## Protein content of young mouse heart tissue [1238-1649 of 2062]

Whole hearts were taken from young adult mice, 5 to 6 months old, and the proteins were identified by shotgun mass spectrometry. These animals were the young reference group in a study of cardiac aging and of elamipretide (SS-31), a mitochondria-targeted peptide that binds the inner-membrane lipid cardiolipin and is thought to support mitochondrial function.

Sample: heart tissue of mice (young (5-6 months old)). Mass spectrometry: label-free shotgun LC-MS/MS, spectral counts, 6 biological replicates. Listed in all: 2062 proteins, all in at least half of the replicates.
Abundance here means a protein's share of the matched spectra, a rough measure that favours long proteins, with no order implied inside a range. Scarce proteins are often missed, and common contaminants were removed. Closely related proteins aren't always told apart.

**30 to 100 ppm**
A1bg; Abce1; Abhd10; Abracl; Acp1; Acp6; Acsf3; Acy1; Acy3; Acyp1; Add1; Add3; Adipoq; Adrm1; Afm; Agfg1; Akt1s1; Aldh1b1; Aldh3a2; Aldob; Anpep.
Anxa4; Ap2a1; Apex1; Aprt; Arf5; Arpc1b; Arpc2; Arpp19; Asah1; Aspn; Atp6v1e1; Atpaf2; B2m; Bag6; Banf1; Bola3; Bpnt1; Bzw2; Cacybp; Capza1; Carhsp1.
Cars2; Cavin3; Cbx1; Ccdc47; Ccdc90b; Cd34; Cds2; Cfb; Cfp; Ckap4; Clic1; Clic5; Clpb; Cltb; Cmc2; Cnn1; Cnpy2; Coa6; Col4a1; Copb2; Cops2.
Cops7a; Cops8; Coro1b; Cpped1; Cpt1a; Cr1l; Creg1; Cryz; Csnk2b; Cst3; Cstb; Ctsl; Cttn; Cul5; Dbnl; Ddost; Ddt; Ddx17; Denr; Dhrs7; Dhx9.
Dlg1; Dnajc19; Dnm2; Dpp3; Dpt; Dst; Dync1li2; Ehbp1l1; Eif2a; Eif2s1; Eif2s2; Eif3a; Eif3b; Eif3e; Eif3g; Eif3h; Eif4g2; Eif5; Eif6; Emd; Eml1.
Eml2; Entpd2; Epb41; Epb41l2; Epn1; Eps15l1; Erh; Erp29; Etf1; F13a1; Farsa; Fbl; Fbln5; Fbxo40; Fdx2; Fdxr; Fhod3; Flad1; Fn3k; Fxr1; Galk1.
Galm; Ganab; Gclm; Glul; Gmfb; Gps1; Grcc10; Grn; Gsk3a; Gspt1; Gsr; Gss; Gsta3; Gstm7; Guk1; H1-1; H1-5; H2ac25/Hist1h2af/H2ac12/…; Hars1; Hbb-b2; Hbb-y.
Hdgfl3; Higd1a; Hmbs; Hmox2; Hnrnpa0; Hnrnph2; Hprt1; Hscb; Hsph1; Huwe1; Hypk; Iars1; Igbp1; Igfbp7; Ilf3; Impa1; Impdh2; Isca1; Isca2; Iscu; Isg15.
Isoc1; Jpt1; Kank2; Khdrbs1; Khsrp; Lactb; Lactb2; Lcp1; Lhpp; Lias; Lmcd1; Lrp1; Lrpap1; Lsm5; Lsm8; Ly6a; Ly6c1/Ly6c2; Lypla2; Lyrm7; Lzic; Macf1.
Mapk1; Mapk14; Mapre2; Mat2a; Mat2b; Mcts1; Memo1; Metap1; Mfap4; Mfge8; Mipep; Mpp1; Mpst; Mpv17; Mrpl10; Mrpl14; Mrpl15; Mrpl2; Mrpl38; Mrpl39; Mrpl40.
Mrpl41; Mrpl42; Mrpl45; Mrpl46; Mrpl49; Mrpl50; Mrpl58; Mrps23; Mrps26; Mrps27; Mrps28; Mrps30; Mrps7; Msrb3; Mt2; Mtatp8; Mtpn; Mtres1; Mup2; Myadm; Mycbp.
Myh1; Myl11; Myl7; Ndrg1; Ndufaf4; Nedd4; Nek7; Nit1; Nme1; Nmt1; Nnt; Nol3; Nsf; Nubpl; Nucb1; Nucks1; Nudc; Nudt13; Nudt19; Nudt7; Orm1.
Oxsr1; P01631 (Ig kappa chain V-II region 26-10); P01654 (Ig kappa chain V-III region PC 2880/PC 1229); Pafah1b1; Parvb; Pcp4l1; Pcyt1a; Pdap1; Pdlim3; Pea15; Pecam1; Pfn2; Phyhd1; Pip4p2; Pitpna; Pkig; Pln; Pmm2; Pnpt1; Ppm1b; Ppp2r5a.
Ppp3r1; Prkaa2; Prkab1; Prkag1; Prkcsh; Prps1; Psmb1; Psmb3; Psmb4; Psmd13; Psmd5; Psmd6; Psmd8; Psme2; Ptges3; Pxn; Q91V76 (Ester hydrolase C11orf54 homolog); Qki; Qrsl1; Rab11fip5; Rab18.
Rab21; Rab5c; Rala; Rasip1; Rbbp4; Rbbp7; Rbbp9; Rbm39; Rbpms; Rdh13; Romo1; Rpl14; Rpl18; Rpl18a; Rpl27a; Rpl29; Rpl3; Rpl32; Rpl34; Rpl35; Rpl38.
Rps16; Rps20; Rps21; Rps25; Rps26; Rps27; Rps9; Rtn3; S100a6; Samhd1; Sar1a; Sarnp; Sco1; Scrn2; Sdhaf2; Sdhd; Sec22b; Septin9; Serpina1e; Serpinf2; Set.
Sh3glb2; Slc25a31; Slc25a46; Slc2a4; Sncg; Snrnp70; Snrpd1; Snrpd3; Snrpf; Snx3; Snx5; Snx6; Sod3; Sorbs3; Spg7; Spryd4; Sra1; Srprb; Srsf7; Ssb; Stat3.
Stoml2; Strn3; Strn4; Sugt1; Sun2; Surf1; Surf4; Tacc2; Tars2; Tbcb; Tecrl; Tefm; Tgfb1i1; Tgfbi; Timm10b; Timm17a; Timm21; Timm8b; Tiprl; Tmed10; Tmem38a.
Tmx2; Tns2; Tollip; Tor1aip1; Tpp2; Tppp; Tppp3; Tra2b; Trim28; Ttr; Tuba1a; Tuba8; Tubb2b; Tubb3; Txndc5; U2af2; Uba3; Ube2d3/Ube2d2; Ube2m; Ube2v1; Ubqln2.
Ubxn4; Ucp3; Ufd1; Uggt1; Uqcc1; Uros; Usp15; Vars1; Vtn; Vwa1; Wfs1; Yap1; Ykt6.